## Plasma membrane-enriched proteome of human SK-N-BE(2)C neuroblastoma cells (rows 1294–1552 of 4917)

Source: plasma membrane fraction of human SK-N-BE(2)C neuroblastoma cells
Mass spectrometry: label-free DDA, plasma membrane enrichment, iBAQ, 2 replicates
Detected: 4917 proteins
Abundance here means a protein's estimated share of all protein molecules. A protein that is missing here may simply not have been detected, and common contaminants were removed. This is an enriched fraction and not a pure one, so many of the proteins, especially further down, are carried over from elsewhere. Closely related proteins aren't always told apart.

IPO7: 78 ppm, annotated in: cytoplasm and nucleus; DMAC1: 78 ppm, annotated in: mitochondrion; EIF2B5: 78 ppm, annotated in: cytoplasm and cytosol; DDX17: 77 ppm, annotated in: nucleus and nucleolus; AP1B1: 77 ppm, annotated in: Golgi and cytoplasmic vesicle; CNTNAP1: 77 ppm, annotated in: membrane and cell junction; ACSL1: 77 ppm, annotated in: mitochondrion and peroxisome; COX17: 77 ppm, annotated in: mitochondrion and cytoplasm; SYPL1: 76 ppm, annotated in: cytoplasmic vesicle membrane and melanosome; KRAS: 76 ppm, annotated in: cell membrane and endomembrane system; LHFPL2: 76 ppm, annotated in: membrane; RRAS2: 76 ppm, annotated in: cell membrane and Golgi; PTPRO: 76 ppm, annotated in: membrane; AP1G1: 76 ppm, annotated in: Golgi and cytoplasmic vesicle; CYP20A1: 75 ppm, annotated in: membrane; FRMD3: 75 ppm, annotated in: membrane; ARMC10: 75 ppm, annotated in: endoplasmic reticulum and mitochondrion; INA: 75 ppm; STUB1: 75 ppm, annotated in: cytoplasm and nucleus; ALG11: 75 ppm, annotated in: endoplasmic reticulum; ACTN1: 75 ppm, annotated in: cytoplasm and cytoskeleton; MRPL46: 75 ppm, annotated in: mitochondrion; DUT: 75 ppm, annotated in: nucleus and mitochondrion; MTCH1: 75 ppm, annotated in: mitochondrion; EPB41L1: 75 ppm, annotated in: cytoplasm and cytoskeleton; SLC1A4: 75 ppm, annotated in: membrane and melanosome; RRAS: 75 ppm, annotated in: cell membrane; GLIPR2: 75 ppm, annotated in: Golgi; CLPTM1L: 75 ppm, annotated in: endoplasmic reticulum.
SLC9A1: 74 ppm, annotated in: cell membrane and basolateral cell membrane; CTTN: 74 ppm, annotated in: cytoplasm and cytoskeleton; LGMN: 74 ppm, annotated in: lysosome; RCE1: 74 ppm, annotated in: endoplasmic reticulum; CARHSP1: 74 ppm, annotated in: cytoplasm and p-body; STRAP: 74 ppm, annotated in: cytoplasm and nucleus; NRCAM: 74 ppm, annotated in: cell membrane and cell projection; MCOLN1: 74 ppm, annotated in: late endosome membrane and lysosome; GNPDA1: 73 ppm, annotated in: cytoplasm; SORCS1: 73 ppm, annotated in: membrane; EIF3K: 73 ppm, annotated in: nucleus and cytoplasm; CYGB: 73 ppm, annotated in: cytoplasm and nucleus; YARS1: 73 ppm, annotated in: cytoplasm and nucleus; BDH1: 73 ppm, annotated in: mitochondrion; LPCAT3: 72 ppm, annotated in: endoplasmic reticulum; SNX27: 72 ppm, annotated in: early endosome membrane and cytoplasm; KARS1: 72 ppm, annotated in: cytoplasm and cytosol; EMC8: 72 ppm, annotated in: endoplasmic reticulum; GLRX3: 72 ppm, annotated in: cytoplasm and cytosol; FBLL1: 72 ppm, annotated in: nucleus and nucleolus; PSMA2: 71 ppm, annotated in: cytoplasm and nucleus; ITPR1: 71 ppm, annotated in: endoplasmic reticulum and cytoplasmic vesicle; SDC2: 71 ppm, annotated in: membrane; SHC1: 71 ppm, annotated in: cytoplasm and cell junction; MAVS: 71 ppm, annotated in: mitochondrion and peroxisome; JAM3: 71 ppm, annotated in: cell membrane and cell junction; SCFD1: 71 ppm, annotated in: cytoplasm and endoplasmic reticulum; TENM4: 71 ppm, annotated in: cell membrane and cell projection; QPRT: 71 ppm.
CLPTM1: 71 ppm, annotated in: membrane; IST1: 71 ppm, annotated in: cytoplasmic vesicle and cytoplasm; TAGLN2: 71 ppm; RETREG3: 70 ppm, annotated in: endoplasmic reticulum; DNAJC19: 70 ppm, annotated in: mitochondrion; PIN1: 70 ppm, annotated in: nucleus and cytoplasm; CLGN: 70 ppm, annotated in: endoplasmic reticulum; BRIX1: 70 ppm, annotated in: nucleus and nucleolus; DNASE1L1: 70 ppm, annotated in: endoplasmic reticulum; PDCD6IP: 70 ppm, annotated in: cytoplasm and cytosol; PPP2R5E: 70 ppm, annotated in: cytoplasm; NUP155: 70 ppm, annotated in: nucleus and nuclear pore complex; RAB9A: 70 ppm, annotated in: cell membrane and endoplasmic reticulum; SARM1: 70 ppm, annotated in: cytoplasm and cell projection; TENM3: 70 ppm, annotated in: cell membrane and cell projection; WFS1: 69 ppm, annotated in: endoplasmic reticulum and cytoplasmic vesicle; H1-3: 69 ppm, annotated in: nucleus and chromosome; TMEM126A: 69 ppm, annotated in: mitochondrion; ADSS2: 69 ppm, annotated in: cytoplasm and mitochondrion; DNAJC3: 69 ppm, annotated in: endoplasmic reticulum; NENF: 69 ppm, annotated in: secreted and extracellular space; MRPL49: 69 ppm, annotated in: mitochondrion; KPNA6: 69 ppm; DCTPP1: 69 ppm, annotated in: mitochondrion and nucleus; CDR2: 69 ppm; HNRNPH3: 69 ppm, annotated in: nucleus; MRPL9: 68 ppm, annotated in: mitochondrion; TMBIM6: 68 ppm, annotated in: endoplasmic reticulum; RTCB: 68 ppm, annotated in: nucleus and cytoplasm.
ATP6V0A2: 68 ppm, annotated in: cell membrane and endosome membrane; ALDH2: 68 ppm, annotated in: mitochondrion; TMX3: 68 ppm, annotated in: endoplasmic reticulum; DIPK2A: 68 ppm, annotated in: cytoplasmic vesicle and copi-coated vesicle; FUNDC1: 68 ppm, annotated in: mitochondrion; SLIT3: 68 ppm, annotated in: secreted; CAB39: 68 ppm, annotated in: cytoplasm; GOLM1: 68 ppm, annotated in: Golgi; DHODH: 68 ppm, annotated in: mitochondrion; MAGT1: 67 ppm, annotated in: cell membrane and endoplasmic reticulum; EDIL3: 67 ppm, annotated in: secreted; DYNLRB1/DYNLRB2: 67 ppm, annotated in: cytoplasm and cytoskeleton; YIPF2: 67 ppm, annotated in: Golgi and late endosome membrane; SPRYD7: 67 ppm; MBLAC2: 67 ppm, annotated in: endoplasmic reticulum and cell membrane; SLC25A12: 67 ppm, annotated in: mitochondrion; AIMP2: 67 ppm, annotated in: cytoplasm and cytosol; HIBCH: 67 ppm, annotated in: mitochondrion; NDRG3: 67 ppm; DCAKD: 66 ppm; PRPH: 66 ppm, annotated in: cytoplasm and cytoskeleton; EPHB2: 66 ppm, annotated in: cell membrane and cell projection; STX2: 66 ppm, annotated in: membrane; MAIP1: 66 ppm, annotated in: mitochondrion; ANP32B: 66 ppm, annotated in: nucleus and cytoplasm; TPI1: 66 ppm, annotated in: cytoplasm; KIF5B: 66 ppm, annotated in: cytoplasm and cytoskeleton; STARD3: 66 ppm, annotated in: late endosome membrane; MRPL10: 65 ppm, annotated in: mitochondrion.
SCN3B: 65 ppm, annotated in: cell membrane; U2AF1: 65 ppm, annotated in: nucleus; SMN1: 65 ppm, annotated in: nucleus and gem; LSM2: 65 ppm, annotated in: nucleus; PFDN6: 64 ppm; MRPL48: 64 ppm, annotated in: mitochondrion; CANT1: 64 ppm, annotated in: endoplasmic reticulum and Golgi; PLXNA2: 64 ppm, annotated in: cell membrane; PEDS1: 64 ppm, annotated in: endoplasmic reticulum; NPC1: 64 ppm, annotated in: late endosome membrane and lysosome; APRT: 64 ppm, annotated in: cytoplasm; RAB24: 64 ppm, annotated in: cytoplasm and cytosol; BCL2L13: 64 ppm, annotated in: mitochondrion and nucleus; PRPF19: 64 ppm, annotated in: nucleus and nucleoplasm; COPG1: 64 ppm, annotated in: cytoplasm and Golgi; SLC33A1: 64 ppm, annotated in: endoplasmic reticulum; SLC38A9: 63 ppm, annotated in: lysosome and late endosome membrane; ETFA: 63 ppm, annotated in: mitochondrion; SLC30A5: 63 ppm, annotated in: Golgi and cytoplasmic vesicle; DERL2: 63 ppm, annotated in: endoplasmic reticulum; SDF2L1: 62 ppm, annotated in: endoplasmic reticulum; STMN3: 62 ppm, annotated in: Golgi and cell projection; NUP210: 62 ppm, annotated in: nucleus and nuclear pore complex; MEAK7: 62 ppm, annotated in: membrane and cytoplasm; RTN3: 62 ppm, annotated in: endoplasmic reticulum and Golgi; TMEM120A: 62 ppm, annotated in: cell membrane and nucleus; B3GALT6: 62 ppm, annotated in: Golgi; ATP13A3: 62 ppm, annotated in: recycling endosome membrane and early endosome membrane; TSPAN4: 62 ppm, annotated in: cell membrane.
CTDSP1: 62 ppm, annotated in: nucleus; NIPA1: 62 ppm, annotated in: cell membrane and early endosome; UBXN4: 62 ppm, annotated in: endoplasmic reticulum and nucleus; MRPL37: 62 ppm, annotated in: mitochondrion; MAGOH: 62 ppm, annotated in: nucleus and cytoplasm; GCN1: 62 ppm, annotated in: cytoplasm; ABCD3: 62 ppm, annotated in: peroxisome; GLB1L2: 62 ppm, annotated in: secreted; SPTLC1: 62 ppm, annotated in: endoplasmic reticulum; CLIC1: 62 ppm, annotated in: nucleus and cytoplasm; CPT1A: 62 ppm, annotated in: mitochondrion; ADD1: 62 ppm, annotated in: cytoplasm and cytoskeleton; SLC39A7: 61 ppm, annotated in: endoplasmic reticulum and Golgi; DIPK1A: 61 ppm, annotated in: endoplasmic reticulum; RRM2: 61 ppm, annotated in: cytoplasm and nucleus; IKBIP: 61 ppm, annotated in: endoplasmic reticulum; MFSD1: 61 ppm, annotated in: lysosome; RNF150: 61 ppm, annotated in: membrane; RANGAP1: 61 ppm, annotated in: cytoplasm and nucleus; PPP1R9A: 61 ppm, annotated in: cytoplasm and cytoskeleton; ECHS1: 61 ppm, annotated in: mitochondrion; RPL7L1: 61 ppm; GK/GK3: 61 ppm, annotated in: mitochondrion and nucleus; PGAP1: 61 ppm, annotated in: endoplasmic reticulum; STIM1: 60 ppm, annotated in: cell membrane and endoplasmic reticulum; DERL1: 60 ppm, annotated in: endoplasmic reticulum; SSBP1: 60 ppm, annotated in: mitochondrion; U2AF2: 60 ppm, annotated in: nucleus; TOR1AIP2: 60 ppm, annotated in: endoplasmic reticulum and nucleus.
PTMA: 59 ppm, annotated in: nucleus; PSMB2: 59 ppm, annotated in: cytoplasm and nucleus; LARS1: 59 ppm, annotated in: cytoplasm; AK1: 59 ppm, annotated in: cytoplasm; SLC2A6: 59 ppm, annotated in: lysosome; PAFAH1B3: 59 ppm, annotated in: cytoplasm; TMEM230: 59 ppm, annotated in: membrane and Golgi; ARFRP1: 59 ppm, annotated in: Golgi; EFTUD2: 59 ppm, annotated in: nucleus; LYPLA1: 58 ppm, annotated in: cytoplasm and cell membrane; CRMP1: 58 ppm, annotated in: cytoplasm and cytoskeleton; ELMOD2: 58 ppm; PRPS1: 58 ppm; KIAA2013: 58 ppm, annotated in: membrane; MRPL50: 58 ppm, annotated in: mitochondrion; MT-ND5: 58 ppm, annotated in: mitochondrion; MRPL23: 58 ppm, annotated in: mitochondrion; ARL1: 58 ppm, annotated in: Golgi and membrane; NCALD: 57 ppm; HAX1: 57 ppm, annotated in: mitochondrion and endoplasmic reticulum; ICMT: 57 ppm, annotated in: endoplasmic reticulum; FUNDC2: 57 ppm, annotated in: mitochondrion and nucleus; EPHA2: 57 ppm, annotated in: cell membrane and cell projection; BAK1: 57 ppm, annotated in: mitochondrion; NCKAP1: 57 ppm, annotated in: cell membrane and cell projection; SFT2D3: 57 ppm, annotated in: membrane; KLC1: 56 ppm, annotated in: cell projection and growth cone; PIGK: 56 ppm, annotated in: endoplasmic reticulum; ADSL: 56 ppm.
DAP3: 56 ppm, annotated in: mitochondrion; NARS1: 56 ppm, annotated in: cytoplasm; VPS26B: 56 ppm, annotated in: cytoplasm and membrane; FAM219A: 56 ppm; SORL1: 56 ppm, annotated in: Golgi and endosome membrane; FLVCR1: 56 ppm, annotated in: cell membrane and mitochondrion; ANP32E: 56 ppm, annotated in: cytoplasm and nucleus; CLN5: 56 ppm, annotated in: lysosome and membrane; ESYT2: 56 ppm, annotated in: cell membrane and endoplasmic reticulum; GLA: 56 ppm, annotated in: lysosome; TMUB1: 55 ppm, annotated in: membrane and postsynaptic cell membrane; YIF1A: 55 ppm, annotated in: endoplasmic reticulum and Golgi; TPCN1: 55 ppm, annotated in: lysosome and endosome membrane; BORCS7: 55 ppm, annotated in: lysosome; SEC11C: 55 ppm, annotated in: endoplasmic reticulum; PLCB1: 55 ppm, annotated in: nucleus and cytoplasm; NCBP2AS2: 55 ppm; PSMD11: 55 ppm, annotated in: nucleus and cytoplasm; SLC39A3: 55 ppm, annotated in: cell membrane and apical cell membrane; BZW2: 55 ppm, annotated in: cytoplasm; FAM241B: 55 ppm, annotated in: membrane; MPP2: 54 ppm, annotated in: cytoplasm and cytoskeleton; CDC42SE1: 54 ppm, annotated in: cytoplasm and cytoskeleton; TUBG1/TUBG2: 54 ppm, annotated in: cytoplasm and cytoskeleton; RBBP4: 54 ppm, annotated in: nucleus and chromosome; NOP16: 54 ppm, annotated in: nucleus and nucleolus; SLC39A6: 54 ppm, annotated in: cell membrane and cell projection; NUP93: 54 ppm, annotated in: nucleus and nuclear pore complex; NIFK: 53 ppm, annotated in: nucleus and nucleolus.
ALG12: 53 ppm, annotated in: endoplasmic reticulum; DKC1: 53 ppm, annotated in: nucleus and nucleolus; GPX7: 53 ppm, annotated in: secreted; VARS1: 53 ppm; MPV17: 53 ppm, annotated in: mitochondrion; SNTB2: 53 ppm, annotated in: membrane and cytoplasmic vesicle; TOP1: 53 ppm, annotated in: nucleus and nucleolus; MRPL24: 53 ppm, annotated in: mitochondrion; PFKP: 53 ppm, annotated in: cytoplasm; PSMC2: 53 ppm, annotated in: cytoplasm; AIDA: 52 ppm; BRK1: 52 ppm, annotated in: cytoplasm and cytoskeleton; RAP2A: 52 ppm, annotated in: midbody and cell projection; TLN1: 52 ppm, annotated in: cell projection and ruffle membrane; SLC25A32: 52 ppm, annotated in: mitochondrion; RBM39: 52 ppm, annotated in: nucleus; DHX15: 52 ppm, annotated in: nucleus and nucleolus; PSMC5: 52 ppm, annotated in: cytoplasm and nucleus; ORMDL1: 52 ppm, annotated in: endoplasmic reticulum; UQCC1: 52 ppm, annotated in: mitochondrion and cytoplasmic vesicle; CYBA: 52 ppm, annotated in: cell membrane; UBTD2: 51 ppm, annotated in: cytoplasm; TMEM268: 51 ppm, annotated in: cell membrane; ORMDL2: 51 ppm, annotated in: endoplasmic reticulum; AAAS: 51 ppm, annotated in: nucleus and nuclear pore complex; SLC6A6: 51 ppm, annotated in: cell membrane; HNRNPDL: 51 ppm, annotated in: nucleus and cytoplasm.